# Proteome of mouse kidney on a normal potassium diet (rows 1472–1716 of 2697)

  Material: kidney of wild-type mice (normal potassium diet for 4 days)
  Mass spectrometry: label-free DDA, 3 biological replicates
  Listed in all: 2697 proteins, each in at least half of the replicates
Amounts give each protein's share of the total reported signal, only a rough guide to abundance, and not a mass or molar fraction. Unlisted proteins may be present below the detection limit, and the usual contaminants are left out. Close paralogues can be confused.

| gene | accession | protein name | share (ppm) |
| --- | --- | --- | --- |
| Ralb | Q9JIW9 | Ras-related protein Ral-B | 33 |
| Mrpl15 | Q9CPR5 | Large ribosomal subunit protein uL15m | 33 |
| Acsf2 | Q8VCW8 | Medium-chain acyl-CoA ligase ACSF2, mitochondrial | 33 |
| Nudt2 | P56380 | Bis(5'-nucleosyl)-tetraphosphatase [asymmetrical] | 33 |
| Ush1c | Q9ES64 | Harmonin | 33 |
| Lipa | Q9Z0M5 | Lysosomal acid lipase/cholesteryl ester hydrolase | 33 |
| Cgnl1 | Q6AW69 | Cingulin-like protein 1 | 33 |
| Mrps34 | Q9JIK9 | Small ribosomal subunit protein mS34 | 33 |
| Eif4e | P63073 | Eukaryotic translation initiation factor 4E | 33 |
| Fhit | O89106 | Bis(5'-adenosyl)-triphosphatase | 33 |
| Rplp2 | P99027 | Large ribosomal subunit protein P2 | 33 |
| Armc1 | Q9D7A8 | Armadillo repeat-containing protein 1 | 33 |
| Ca12 | Q8CI85 | Carbonic anhydrase 12 | 32 |
| Ssr4 | Q62186 | Translocon-associated protein subunit delta | 32 |
| Galk1 | Q9R0N0 | Galactokinase | 32 |
| Fdx1 | P46656 | Adrenodoxin, mitochondrial | 32 |
| Upf1 | Q9EPU0 | Regulator of nonsense transcripts 1 | 32 |
| Prep | Q9QUR6 | Prolyl endopeptidase | 32 |
| Csde1 | Q91W50 | Cold shock domain-containing protein E1 | 32 |
| Synj2bp | Q9D6K5 | Synaptojanin-2-binding protein | 32 |
| Rhot2 | Q8JZN7 | Mitochondrial Rho GTPase 2 | 32 |
| Jup | Q02257 | Junction plakoglobin | 32 |
| Eif2s2 | Q99L45 | Eukaryotic translation initiation factor 2 subunit 2 | 32 |
| Glrx | Q9QUH0 | Glutaredoxin-1 | 32 |
| Echdc1 | Q9D9V3 | Ethylmalonyl-CoA decarboxylase | 32 |
| Pmm2 | Q9Z2M7 | Phosphomannomutase 2 | 32 |
| Reep5 | Q60870 | Receptor expression-enhancing protein 5 | 32 |
| Nap1l1 | P28656 | Nucleosome assembly protein 1-like 1 | 31 |
| Dbnl | Q62418 | Drebrin-like protein | 31 |
| Eif1ax/Eif1a | Q8BMJ3 | Eukaryotic translation initiation factor 1A, X-chromosomal | 31 |
| Coq7 | P97478 | NADPH-dependent 3-demethoxyubiquinone 3-hydroxylase, mitochondrial | 31 |
| Arpc5l | Q9D898 | Actin-related protein 2/3 complex subunit 5-like protein | 31 |
| Calu | O35887 | Calumenin | 31 |
| Slc16a1 | P53986 | Monocarboxylate transporter 1 | 31 |
| Crip1 | P63254 | Cysteine-rich protein 1 | 31 |
| Tmed9 | Q99KF1 | Transmembrane emp24 domain-containing protein 9 | 31 |
| H2-D1/H2-L | P01899 | H-2 class I histocompatibility antigen, D-B alpha chain | 31 |
| Tmem256 | Q5F285 | Transmembrane protein 256 | 30 |
| Rer1 | Q9CQU3 | Protein RER1 | 30 |
| Akr1b7 | P21300 | Aldo-keto reductase family 1 member B7 | 30 |
| Tmod3 | Q9JHJ0 | Tropomodulin-3 | 30 |
| Mcu | Q3UMR5 | Calcium uniporter protein, mitochondrial | 30 |
| Cops5 | O35864 | COP9 signalosome complex subunit 5 | 30 |
| Tra2b | P62996 | Transformer-2 protein homolog beta | 30 |
| Col14a1 | Q80X19 | Collagen alpha-1(XIV) chain | 30 |
| Vill | Q91YD6 | Villin-like protein | 30 |
| Ist1 | Q9CX00 | IST1 homolog | 30 |
| Ighg2b | P01867 | Immunoglobulin heavy constant gamma 2B | 30 |
| Ppm1h | Q3UYC0 | Protein phosphatase 1H | 30 |
| Purb | O35295 | Transcriptional regulator protein Pur-beta | 30 |
| Eif3d | O70194 | Eukaryotic translation initiation factor 3 subunit D | 30 |
| Agk | Q9ESW4 | Acylglycerol kinase, mitochondrial | 30 |
| Ssr1 | Q9CY50 | Translocon-associated protein subunit alpha | 30 |
| Epb41l1 | Q9Z2H5 | Band 4.1-like protein 1 | 29 |
| Acss3 | Q14DH7 | Acyl-CoA synthetase short-chain family member 3, mitochondrial | 29 |
| Slco1a1 | Q9QXZ6 | Solute carrier organic anion transporter family member 1A1 | 29 |
| Khdrbs1 | Q60749 | KH domain-containing, RNA-binding, signal transduction-associated protein 1 | 29 |
| Rab5b | P61021 | Ras-related protein Rab-5B | 29 |
| Cpne1 | Q8C166 | Copine-1 | 29 |
| Myg1 | Q9JK81 | MYG1 exonuclease | 29 |
| Tmlhe | Q91ZE0 | Trimethyllysine dioxygenase, mitochondrial | 29 |
| Pak2 | Q8CIN4 | Serine/threonine-protein kinase PAK 2 | 29 |
| Mri1 | Q9CQT1 | Methylthioribose-1-phosphate isomerase | 29 |
| Rap1a | P62835 | Ras-related protein Rap-1A | 28 |
| Bckdk | O55028 | Branched-chain alpha-ketoacid dehydrogenase kinase | 28 |
| Cse1l | Q9ERK4 | Exportin-2 | 28 |
| Tubb2a | Q7TMM9 | Tubulin beta-2A chain | 28 |
| Cops3 | O88543 | COP9 signalosome complex subunit 3 | 28 |
| Fkbp5 | Q64378 | Peptidyl-prolyl cis-trans isomerase FKBP5 | 28 |
| Pvalb | P32848 | Parvalbumin alpha | 28 |
| Eif5 | P59325 | Eukaryotic translation initiation factor 5 | 28 |
| Tsn | Q62348 | Translin | 28 |
| Khsrp | Q3U0V1 | Far upstream element-binding protein 2 | 28 |
| Rnaset2b/Rnaset2a | C0HKG6 | Ribonuclease T2-B | 28 |
| Gar1 | Q9CY66 | H/ACA ribonucleoprotein complex subunit 1 | 28 |
| H1-1 | P43275 | Histone H1.1 | 28 |
| Oxsr1 | Q6P9R2 | Serine/threonine-protein kinase OSR1 | 28 |
| Lamtor3 | O88653 | Ragulator complex protein LAMTOR3 | 28 |
| Atp6v1f | Q9D1K2 | V-type proton ATPase subunit F | 28 |
| Tm9sf3 | Q9ET30 | Transmembrane 9 superfamily member 3 | 28 |
| Eif4a3 | Q91VC3 | Eukaryotic initiation factor 4A-III | 28 |
| Serpinf2 | Q61247 | Alpha-2-antiplasmin | 27 |
| Cisd2 | Q9CQB5 | CDGSH iron-sulfur domain-containing protein 2 | 27 |
| Mindy1 | Q76LS9 | Ubiquitin carboxyl-terminal hydrolase MINDY-1 | 27 |
| Xpo1 | Q6P5F9 | Exportin-1 | 27 |
| Glod5 | Q9D8I3 | Glyoxalase domain-containing protein 5 | 27 |
| Orm1 | Q60590 | Alpha-1-acid glycoprotein 1 | 27 |
| Sf3a3 | Q9D554 | Splicing factor 3A subunit 3 | 27 |
| Cbx3 | P23198 | Chromobox protein homolog 3 | 27 |
| Tbca | P48428 | Tubulin-specific chaperone A | 27 |
| Ppm1b | P36993 | Protein phosphatase 1B | 27 |
| Opa3 | Q505D7 | Optic atrophy 3 protein homolog | 27 |
| Dcps | Q9DAR7 | m7GpppX diphosphatase | 27 |
| Nmt1 | O70310 | Glycylpeptide N-tetradecanoyltransferase 1 | 27 |
| Atp6v1c2 | Q99L60 | V-type proton ATPase subunit C 2 | 27 |
| Cox7a2 | P48771 | Cytochrome c oxidase subunit 7A2, mitochondrial | 27 |
| Chordc1 | Q9D1P4 | Cysteine and histidine-rich domain-containing protein 1 | 27 |
| Actr1a | P61164 | Alpha-centractin | 27 |
| Dnajb11 | Q99KV1 | DnaJ homolog subfamily B member 11 | 27 |
| Asah1 | Q9WV54 | Acid ceramidase | 26 |
| Dnajc11 | Q5U458 | DnaJ homolog subfamily C member 11 | 26 |
| Pafah2 | Q8VDG7 | Platelet-activating factor acetylhydrolase 2, cytoplasmic | 26 |
| Gpc4 | P51655 | Glypican-4 | 26 |
| Pfn2 | Q9JJV2 | Profilin-2 | 26 |
| Nt5c | Q9JM14 | 5'(3')-deoxyribonucleotidase, cytosolic type | 26 |
| Acp1 | Q9D358 | Low molecular weight phosphotyrosine protein phosphatase | 26 |
| Ptprk | P35822 | Receptor-type tyrosine-protein phosphatase kappa | 26 |
| Fcsk | Q7TMC8 | L-fucose kinase | 26 |
| Chchd2 | Q9D1L0 | Coiled-coil-helix-coiled-coil-helix domain-containing protein 2 | 26 |
| Aprt | P08030 | Adenine phosphoribosyltransferase | 26 |
| Slc6a20b/Slc6a20a | O88575 | Sodium- and chloride-dependent transporter XTRP3B | 26 |
| Sec13 | Q9D1M0 | Protein SEC13 homolog | 26 |
| F2 | P19221 | Prothrombin | 26 |
| Mrps35 | Q8BJZ4 | Small ribosomal subunit protein mS35 | 26 |
| Samhd1 | Q60710 | Deoxynucleoside triphosphate triphosphohydrolase SAMHD1 | 26 |
| Chchd6 | Q91VN4 | MICOS complex subunit Mic25 | 26 |
| Trim28 | Q62318 | Transcription intermediary factor 1-beta | 25 |
| Rmdn3 | Q3UJU9 | Regulator of microtubule dynamics protein 3 | 25 |
| Faf2 | Q3TDN2 | FAS-associated factor 2 | 25 |
| Ggct | Q9D7X8 | Gamma-glutamylcyclotransferase | 25 |
| Rps28 | P62858 | Small ribosomal subunit protein eS28 | 25 |
| Surf4 | Q64310 | Surfeit locus protein 4 | 25 |
| Slc5a11 | Q8K0E3 | Sodium/myo-inositol cotransporter 2 | 25 |
| Oxnad1 | Q8VE38 | Oxidoreductase NAD-binding domain-containing protein 1 | 25 |
| Aldh1a7/Aldh1a1 | O35945 | Aldehyde dehydrogenase, cytosolic 1 | 25 |
| Cavin2 | Q63918 | Caveolae-associated protein 2 | 25 |
| Hpcal1 | P62748 | Hippocalcin-like protein 1 | 25 |
| Rab11fip3 | Q8CHD8 | Rab11 family-interacting protein 3 | 25 |
| Anp32e | P97822 | Acidic leucine-rich nuclear phosphoprotein 32 family member E | 25 |
| Snrpa | Q62189 | U1 small nuclear ribonucleoprotein A | 25 |
| Btf3 | Q64152 | Transcription factor BTF3 | 25 |
| Gorasp2 | Q99JX3 | Golgi reassembly-stacking protein 2 | 25 |
| Cacybp | Q9CXW3 | Calcyclin-binding protein | 25 |
| Tnpo1 | Q8BFY9 | Transportin-1 | 25 |
| Slc22a27 | Q76M72 | Solute carrier family 22 member 27 | 25 |
| Faah | O08914 | Fatty-acid amide hydrolase 1 | 25 |
| Cpm | Q80V42 | Carboxypeptidase M | 25 |
| Mvp | Q9EQK5 | Major vault protein | 24 |
| Shpk | Q9D5J6 | Sedoheptulokinase | 24 |
| Metap1 | Q8BP48 | Methionine aminopeptidase 1 | 24 |
| Clcnkb | Q9WUB6 | Chloride channel protein ClC-Kb | 24 |
| Ap3d1 | O54774 | AP-3 complex subunit delta-1 | 24 |
| Ndrg2 | Q9QYG0 | Protein NDRG2 | 24 |
| Hsd3b3/Hsd3b6 | P26150 | 3 beta-hydroxysteroid dehydrogenase/Delta 5-->4-isomerase type 3 | 24 |
| Mtrex | Q9CZU3 | Exosome RNA helicase MTR4 | 24 |
| Slc7a7 | Q9Z1K8 | Y+L amino acid transporter 1 | 24 |
| Pfas | Q5SUR0 | Phosphoribosylformylglycinamidine synthase | 24 |
| Gart | Q64737 | Trifunctional purine biosynthetic protein adenosine-3 | 24 |
| Plin3 | Q9DBG5 | Perilipin-3 | 24 |
| Phgdh | Q61753 | D-3-phosphoglycerate dehydrogenase | 24 |
| Septin9 | Q80UG5 | Septin-9 | 24 |
| Gfus | P23591 | GDP-L-fucose synthase | 24 |
| Pgpep1 | Q9ESW8 | Pyroglutamyl-peptidase 1 | 23 |
| Nucks1 | Q80XU3 | Nuclear ubiquitous casein and cyclin-dependent kinase substrate 1 | 23 |
| Pyroxd2 | Q3U4I7 | Pyridine nucleotide-disulfide oxidoreductase domain-containing protein 2 | 23 |
| Chmp4b | Q9D8B3 | Charged multivesicular body protein 4b | 23 |
| Snrpd1 | P62315 | Small nuclear ribonucleoprotein Sm D1 | 23 |
| Map2k1 | P31938 | Dual specificity mitogen-activated protein kinase kinase 1 | 23 |
| Btf3l4 | Q9CQH7 | Transcription factor BTF3 homolog 4 | 23 |
| Mtco1 | P00397 | Cytochrome c oxidase subunit 1 | 23 |
| Usp14 | Q9JMA1 | Ubiquitin carboxyl-terminal hydrolase 14 | 23 |
| Ppp1r7 | Q3UM45 | Protein phosphatase 1 regulatory subunit 7 | 23 |
| Arsb | P50429 | Arylsulfatase B | 23 |
| Ly6c1/Ly6c2 | P0CW02 | Lymphocyte antigen 6C1 | 23 |
| Hscb | Q8K3A0 | Iron-sulfur cluster co-chaperone protein HscB | 23 |
| Mup20 | Q5FW60 | Major urinary protein 20 | 23 |
| Ambp | Q07456 | Protein AMBP | 23 |
| Cd47 | Q61735 | Leukocyte surface antigen CD47 | 23 |
| Nln | Q91YP2 | Neurolysin, mitochondrial | 23 |
| Mrps23 | Q8VE22 | Small ribosomal subunit protein mS23 | 23 |
| Rras2 | P62071 | Ras-related protein R-Ras2 | 23 |
| Kctd12 | Q6WVG3 | BTB/POZ domain-containing protein KCTD12 | 23 |
| Eif4g2 | Q62448 | Eukaryotic translation initiation factor 4 gamma 2 | 23 |
| Mogs | Q80UM7 | Mannosyl-oligosaccharide glucosidase | 23 |
| Nckap1 | P28660 | Nck-associated protein 1 | 23 |
| Igfbp7 | Q61581 | Insulin-like growth factor-binding protein 7 | 23 |
| Api5 | O35841 | Apoptosis inhibitor 5 | 23 |
| Maoa | Q64133 | Amine oxidase [flavin-containing] A | 23 |
| Yars1 | Q91WQ3 | Tyrosine--tRNA ligase, cytoplasmic | 23 |
| Tmx1 | Q8VBT0 | Thioredoxin-related transmembrane protein 1 | 23 |
| Nedd4 | P46935 | E3 ubiquitin-protein ligase NEDD4 | 23 |
| Apex1 | P28352 | DNA repair nuclease/redox regulator APEX1 | 23 |
| Psmd4 | O35226 | 26S proteasome non-ATPase regulatory subunit 4 | 22 |
| Ank1 | Q02357 | Ankyrin-1 | 22 |
| Sepsecs | Q6P6M7 | O-phosphoseryl-tRNA(Sec) selenium transferase | 22 |
| Pts | Q9R1Z7 | 6-pyruvoyl tetrahydrobiopterin synthase | 22 |
| Mrps22 | Q9CXW2 | Small ribosomal subunit protein mS22 | 22 |
| Maip1 | Q8BHE8 | m-AAA protease-interacting protein 1, mitochondrial | 22 |
| Ptrh2 | Q8R2Y8 | Peptidyl-tRNA hydrolase 2, mitochondrial | 22 |
| Tars1 | Q9D0R2 | Threonine--tRNA ligase 1, cytoplasmic | 22 |
| Cyp4a10 | O88833 | Cytochrome P450 4A10 | 22 |
| Gamt | O35969 | Guanidinoacetate N-methyltransferase | 22 |
| Ptpa | P58389 | Serine/threonine-protein phosphatase 2A activator | 22 |
| Ccdc47 | Q9D024 | PAT complex subunit CCDC47 | 22 |
| Hspa4l | P48722 | Heat shock 70 kDa protein 4L | 22 |
| P01631 | P01631 | Ig kappa chain V-II region 26-10 | 22 |
| Mapre1 | Q61166 | Microtubule-associated protein RP/EB family member 1 | 22 |
| Prps1 | Q9D7G0 | Ribose-phosphate pyrophosphokinase 1 | 22 |
| Pitpna | P53810 | Phosphatidylinositol transfer protein alpha isoform | 22 |
| Fdps | Q920E5 | Farnesyl pyrophosphate synthase | 22 |
| Ccdc51 | Q3URS9 | Mitochondrial potassium channel | 22 |
| Letmd1 | Q924L1 | LETM1 domain-containing protein 1 | 22 |
| Ehd2 | Q8BH64 | EH domain-containing protein 2 | 22 |
| Capn1 | O35350 | Calpain-1 catalytic subunit | 21 |
| Rps6ka3 | P18654 | Ribosomal protein S6 kinase alpha-3 | 21 |
| Rdh14 | Q9ERI6 | Retinol dehydrogenase 14 | 21 |
| Tmem11 | Q8BK08 | Transmembrane protein 11, mitochondrial | 21 |
| Gnai1 | B2RSH2 | Guanine nucleotide-binding protein G(i) subunit alpha-1 | 21 |
| Pgp | Q8CHP8 | Glycerol-3-phosphate phosphatase | 21 |
| Hspg2 | Q05793 | Basement membrane-specific heparan sulfate proteoglycan core protein | 21 |
| Retn | Q99P87 | Resistin | 21 |
| Eif6 | O55135 | Eukaryotic translation initiation factor 6 | 21 |
| Cd151 | O35566 | CD151 antigen | 21 |
| Klc4 | Q9DBS5 | Kinesin light chain 4 | 21 |
| Ddx6 | P54823 | Probable ATP-dependent RNA helicase DDX6 | 21 |
| Msi2 | Q920Q6 | RNA-binding protein Musashi homolog 2 | 21 |
| Chmp2a | Q9DB34 | Charged multivesicular body protein 2a | 21 |
| Ano6 | Q6P9J9 | Anoctamin-6 | 21 |
| Fubp1 | Q91WJ8 | Far upstream element-binding protein 1 | 21 |
| Bcl2l13 | P59017 | Bcl-2-like protein 13 | 21 |
| Mrps30 | Q9D0G0 | Large ribosomal subunit protein mL65 | 21 |
| Fn1 | P11276 | Fibronectin | 21 |
| Kif1b/Kif1a | Q60575 | Kinesin-like protein KIF1B | 21 |
| Mrrf | Q9D6S7 | Ribosome-recycling factor, mitochondrial | 21 |
| Ddx3y | Q62095 | ATP-dependent RNA helicase DDX3Y | 21 |
| Plscr2 | Q9DCW2 | Phospholipid scramblase 2 | 21 |
| Cdo1 | P60334 | Cysteine dioxygenase type 1 | 21 |
| Raly | Q64012 | RNA-binding protein Raly | 21 |
| Eif3g | Q9Z1D1 | Eukaryotic translation initiation factor 3 subunit G | 21 |
| Cfb | P04186 | Complement factor B | 21 |
| Iyd | Q9DCX8 | Iodotyrosine deiodinase 1 | 21 |
| L3hypdh | Q9CXA2 | Trans-L-3-hydroxyproline dehydratase | 21 |
| Gmps | Q3THK7 | GMP synthase [glutamine-hydrolyzing] | 21 |
| Cr1l | Q64735 | Complement component receptor 1-like protein | 21 |
| Ipo7 | Q9EPL8 | Importin-7 | 21 |
| Ptcd3 | Q14C51 | Small ribosomal subunit protein mS39 | 21 |
| Copz1 | P61924 | Coatomer subunit zeta-1 | 21 |
| Prpf8 | Q99PV0 | Pre-mRNA-processing-splicing factor 8 | 21 |
| Comtd1 | Q8BIG7 | Catechol O-methyltransferase domain-containing protein 1 | 20 |
| Lypla2 | Q9WTL7 | Acyl-protein thioesterase 2 | 20 |
| Coro7 | Q9D2V7 | Coronin-7 | 20 |
| Cox20 | Q9D7J4 | Cytochrome c oxidase assembly protein COX20, mitochondrial | 20 |
| Vnn1 | Q9Z0K8 | Pantetheinase | 20 |
| Them4 | Q3UUI3 | Acyl-coenzyme A thioesterase THEM4 | 20 |
| Pcbd2 | Q9CZL5 | Pterin-4-alpha-carbinolamine dehydratase 2 | 20 |